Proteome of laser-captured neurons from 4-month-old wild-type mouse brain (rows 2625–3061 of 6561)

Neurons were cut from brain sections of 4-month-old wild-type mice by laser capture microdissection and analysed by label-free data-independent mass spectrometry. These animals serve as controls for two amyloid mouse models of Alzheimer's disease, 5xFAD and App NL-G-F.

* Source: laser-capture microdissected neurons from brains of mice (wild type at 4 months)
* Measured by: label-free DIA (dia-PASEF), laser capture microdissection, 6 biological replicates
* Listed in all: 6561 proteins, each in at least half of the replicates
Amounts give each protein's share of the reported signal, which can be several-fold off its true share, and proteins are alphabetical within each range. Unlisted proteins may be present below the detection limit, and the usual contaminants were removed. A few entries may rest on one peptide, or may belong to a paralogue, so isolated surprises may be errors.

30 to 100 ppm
* 2610005L07Rik
* Aatk
* Abca2
* Abcb1a
* Abcb1b
* Abcb8
* Abcg2
* Abhd10
* Acadsb
* Acap2
* Acp2
* Acsf3
* Acsl3
* Acss1
* Actg2
* Adcy2
* Ado
* Adprh
* Adra1b
* Adrm1
* Agap1
* Akr1a1
* Akr1b1
* Als2
* Anapc7
* Ano8
* Ap3b1
* Apba1
* Aplp1
* Apool
* Arfgef1
* Arg1
* Arhgap44
* Armc8
* Armcx3
* Arxes1/Arxes2
* Asic1
* Aspscr1
* Asrgl1
* Atg16l1
* Atox1
* Atp8a2
* Atpaf1
* Bacc1
* Bag5
* Bax
* Bcas2
* Bclaf1
* Begain
* Bltp1
* Blvrb
* Bola2
* Borcs5
* Bpnt2
* Brsk2
* Bscl2
* Bsg
* C2cd5
* Cab39l
* Cacna1e
* Cacnb3
* Cacng8
* Camk1
* Capn1
* Carm1
* Cbln2
* Cbr3
* Cd34
* Cdh13
* Cdk11b
* Cdk7
* Cdk9
* Cep112
* Chd4
* Chrm1
* Clec2l
* Clpp
* Clptm1
* Cmbl
* Cnrip1
* Cntfr
* Cog7
* Commd10
* Commd9
* Cope
* Cops5
* Coq5
* Cpeb2
* Cpne4
* Crot
* Csmd3
* Csnk2a2
* Cspg5
* Cwf19l1
* Cyp2j9
* Czib
* Dcaf7
* Dcaf8
* Dcps
* Dctn6
* Ddah2
* Ddhd2
* Dek
* Dhx16
* Dnajb6
* Dnajc3
* Doc2a
* Dpp3
* Dpp9
* Dsp
* Dtx3
* Dync1i2
* Eef1e1
* Efl1
* Efnb3
* Eif2b4
* Eif2b5
* Eif3h
* Eif4a3
* Eif4b
* Elfn2
* Emd
* Enpp2
* Ephb2
* Epn1
* Etfdh
* Fah
* Faim2
* Fam98c
* Fbl
* Fdxr
* Fgfr1
* Fibp
* Fn3krp
* Fxr1
* Gabarapl1
* Gabra3
* Gad2
* gag-pol
* Galk2
* Galnt17
* Gapdhs
* Gatc
* Gatd3
* Gbe1
* Gbf1
* Ghitm
* Gigyf2
* Gja1
* Glo1
* Glrx
* Golga3
* Golga7
* Gprin3
* Grid2ip
* Grip1
* Gsk3b
* Gspt1
* Gtf2b
* Gys1
* Hace1
* Hcfc1
* Hdhd3
* Hdlbp
* Hebp1
* Hexa
* Hmgcs1
* Hnrnpf
* Hras
* Iah1
* Ift22
* Igh
* Il1rapl1
* Ilk
* Irf2bp1
* Islr2
* Ist1
* Isy1
* Jcad
* Jph3
* Kcna3
* Kcnb2
* Kif5a
* Kpna3
* Lamb2
* Lamtor2
* Lap3
* Larp1
* Lgi3
* Lman2l
* Lmo1
* Lrfn1
* Lrrc73
* Lrrc8a
* Lypla1
* Magi1
* Magi2
* Magi3
* Map2k6
* Map7
* Map7d2
* Mapk8ip3
* Marchf5
* Mark4
* Mast3
* Mbd2
* Mboat7
* Mcu
* Mdga2
* Mecp2
* Mecr
* Mmgt1
* Mob1b/Mob1a
* Mrpl1
* Mrpl11
* Mrpl13
* Mrpl18
* Mrpl19
* Mrpl39
* Mrpl41
* Mrpl49
* Mrps15
* Mrps22
* Mrps28
* Mrto4
* Mta2
* Mtcl1
* Mtfr1l
* Naa30
* Naa35
* Nans
* Nat14
* Nat8l
* Ndel1
* Ndufb2
* Nefh
* Nfix
* Niban2
* Nme3
* Nploc4
* Nptx2
* Nrbp2
* Nrxn1
* Nrxn2
* Numb
* Nup214
* Nup54
* Osbpl10
* Otud6b
* Pacs1
* Pacs2
* Pak5
* Papola
* Pard6a
* Pbdc1
* Pcbp3
* Pcdh9
* Pcdhgc5
* Pcmtd1
* Pcyt1b
* Pdcd4
* Pde2a
* Pde4a
* Pdia4
* Pdpk1
* Pdpr
* Pds5a
* Pdzd8
* Pex11b
* Pgm3
* Pip4p1
* Pitpna
* Pkd2
* Plaa
* Plpp7
* Plxna4
* Polr1c
* Pou3f3
* Ppp1r12c
* Ppp1r21
* Ppp3r1
* Prex1
* Prpf4
* Prrc1
* Prune1
* Psma3
* Psma4
* Psmf1
* Ptbp1
* Ptcd3
* Ptdss1
* Ptdss2
* Ptges2
* Ptgfrn
* Ptgr3
* Ptprd
* Ptprf
* Ptprn2
* Ptrh2
* Puf60
* Q8WUR0 Protein C19orf12 homolog
* Rab9b
* Rabac1
* Rabgef1
* Ranbp1
* Rbfox1
* Rbm17
* Reep2
* Rer1
* Retreg3
* Rgs12
* Rit2
* Rlbp1
* Rpa3
* Rragb
* Rragc
* Rsl1d1
* Rtn4ip1
* Rtn4rl2
* Rwdd4
* Sae1
* Scaf8
* Scn1a
* Sco1
* Sco2
* Sec14l2
* Serinc1
* Serpina1b
* Sh2b1
* Shmt2
* Shroom2
* Sidt1
* Sigmar1
* Sipa1l1
* Slc12a9
* Slc20a1
* Slc25a16
* Slc25a20
* Slc25a31
* Slc25a44
* Slc29a2
* Slc43a2
* Slc4a8
* Slc7a2
* Smarce1
* Smpd3
* Smyd5
* Snrnp40
* Sntb2
* Snw1
* Snx15
* Sos2
* Specc1
* Spg11
* Spin2c
* Spr
* Spred1
* Spryd4
* Sri
* Srp19
* Srp9
* Srrt
* Ssbp3
* Ssu72
* Stac/Stac2
* Stard3nl
* Stk38l
* Sts
* Stx17
* Suclg2
* Synrg
* Syt11
* Tagln2
* Tamm41
* Tapt1
* Tbc1d10a
* Tbc1d17
* Tbc1d22a
* Tbk1
* Tbl1x
* Tenm2
* Tfam
* Tfrc
* Them4
* Thoc2
* Thoc6
* Thyn1
* Tiprl
* Tle5
* Tmem109
* Tmem160
* Tmem209
* Tmem43
* Tmem63b
* Tmt1a
* Tmub1
* Tpm2
* Traf3
* Trappc1
* Trappc11
* Trappc9
* Trhde
* Tsc1
* Tspan7
* Ttc19
* Ttc5
* Ttl
* Uba6
* Ube2b
* Ube4a
* Ubqln2
* Uck1
* Uckl1
* Ufl1
* Uros
* Usp18
* Usp47
* Utp20
* Vamp1
* Vbp1
* Vgf
* Vps13c
* Vps18
* Vps37b
* Vps39
* Vtn
* Washc4
* Wdr18
* Wdr33
* Wdr44
* Wdr77
* Xrcc4
* Ythdf2
* Ythdf3
* Zbtb18
* Zfp42/Yy1/Yy2
* Znf207